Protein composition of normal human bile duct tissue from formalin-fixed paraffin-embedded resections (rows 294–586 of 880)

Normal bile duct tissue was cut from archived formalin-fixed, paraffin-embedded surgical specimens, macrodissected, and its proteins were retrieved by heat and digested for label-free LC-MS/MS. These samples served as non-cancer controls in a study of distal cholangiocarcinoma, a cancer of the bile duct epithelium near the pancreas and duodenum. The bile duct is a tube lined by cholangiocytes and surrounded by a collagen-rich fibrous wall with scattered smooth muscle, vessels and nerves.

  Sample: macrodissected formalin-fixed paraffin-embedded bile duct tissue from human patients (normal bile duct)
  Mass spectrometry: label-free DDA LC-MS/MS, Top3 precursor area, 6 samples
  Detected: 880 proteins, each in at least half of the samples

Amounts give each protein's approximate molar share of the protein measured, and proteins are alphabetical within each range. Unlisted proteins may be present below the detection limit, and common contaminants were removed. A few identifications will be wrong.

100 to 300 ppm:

  ALDH9A1
  ALDOB
  ALDOC
  ANXA11
  ANXA13
  ANXA3
  ANXA6
  AOC3
  APOA2
  APOC3
  APOE
  APOH
  ARF3
  ARPC4
  ATP1B1
  ATP5F1D
  ATP5PO
  AZGP1
  BASP1
  C4BPA
  CALR
  CALU
  CANX
  CAPG
  CAPN1
  CAPNS1
  CAT
  CAVIN1
  CBR3
  CCT8
  CD59
  CDV3
  CFB
  CFH
  CKAP4
  CLTB
  CLTC
  CMA1
  CMBL
  COL18A1
  COTL1
  CP
  CRIP2
  CRYZ
  CSRP1
  CTSB
  CYB5A
  CYB5R3
  DDAH1
  DDAH2
  DDX17
  DDX5
  DLST
  DPYSL3
  EEF1B2
  EEF1D
  EIF4B
  EWSR1
  F13A1
  F2
  FLNB
  FTH1
  FTL
  FUBP1
  FUS
  GANAB
  GC
  GDI2
  GNAS
  GPX2
  HDGF
  HINT1
  HMGB2
  HSPD1
  HSPE1
  IGHV3-13
  IGKV2D-28
  IGKV3-11
  IQGAP1
  KHSRP
  LAMC1
  LCP1
  LGALS2
  LTBP2
  MAP4
  MATR3
  MDH1
  MDH2
  MFAP5
  MT-CO2
  MUC5B
  MUC6
  MVP
  MZB1
  NHERF1
  NME1
  NUCB1
  NUCKS1
  ORM2
  PA2G4
  PDIA6
  PGAM1
  PGD
  PRKCSH
  PSAP
  PSMA1
  PSMA5
  PTGES3
  PYGB
  RAB1A
  RAB1B
  RPL10A
  RPL11
  RPL13A
  RPL17
  RPL21
  RPL24
  RPL26
  RPL27
  RPL28
  RPL30
  RPL35
  RPL36
  RPL36A
  RPL36AL
  RPL5
  RPS16
  RPS27
  RPS3A
  RRBP1
  SAMHD1
  SELENBP1
  SEPTIN2
  SEPTIN7
  SERPINB1
  SERPING1
  SNRPD3
  SOD1
  SRI
  STOM
  TAF15
  TGFBI
  TLN1
  TNXB
  TRA2B
  TST
  TTR
  TXNDC17
  TXNDC5
  UBA1
  UBE2N
  UBE2V1
  WDR1
  XRCC5
  XRCC6

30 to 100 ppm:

  A1BG
  ABI3BP
  ACAA2
  ACO2
  ACTR3
  AHCY
  AK1
  AKAP12
  AKR1A1
  ANP32A
  APMAP
  APRT
  ASS1
  C4A
  C9
  CAMP
  CAP1
  CAPN2
  CAPZA1
  CAPZA2
  CAST
  CCT6A
  CDC42
  CIRBP
  CKB
  CKMT1A
  CMPK1
  CNN1
  COL15A1
  COL21A1
  CRYAB
  CS
  CSTB
  CTNNA1
  CTTN
  DARS1
  DDX39B
  DHX9
  EEF1G
  EHD2
  EIF4A1
  EIF4A2
  EIF5A
  ELAVL1
  EPB41L2
  ERP44
  ETFB
  F9
  FABP5
  FCGBP
  FHL1
  GLO1
  GLUD1
  GNB1
  GOT1
  GPX3
  GSR
  GSTO1
  HADHB
  HNRNPA0
  HNRNPF
  HNRNPUL2
  HSD17B10
  HSPA9
  IDH2
  ILF3
  IQGAP2
  ITGB1
  ITIH2
  ITIH4
  KNG1
  LAMB2
  LAP3
  LTBP1
  MECP2
  MMP9
  MNDA
  MYLK
  NACA
  NME2
  NQO1
  OLFML1
  OLFML3
  PDLIM1
  PGM2
  PHB1
  PLIN3
  PML
  PPA1
  PRDX3
  PSMA7
  PSME1
  PTBP1
  PURA
  RAB11B
  RAD23B
  RALY
  RAP1A
  RAP1B
  RHOC
  RNASE3
  RNH1
  RPL18A
  RPL23
  RPL3
  RPLP0
  RPLP1
  RPN1
  RPS12
  RPS15A
  RPS17
  RPS28
  RPS5
  S100A11
  SARNP
  SEPTIN11
  SEPTIN9
  SERPINB6
  SERPINH1
  SF3B2
  SLC25A5
  SLC4A1
  SND1
  SNRNP70
  SNX3
  SOD2
  SORD
  SRSF5
  SSB
  ST13
  STIP1
  TFG
  THY1
  TINAGL1
  TMPO
  TUFM
  UQCRH
  VAT1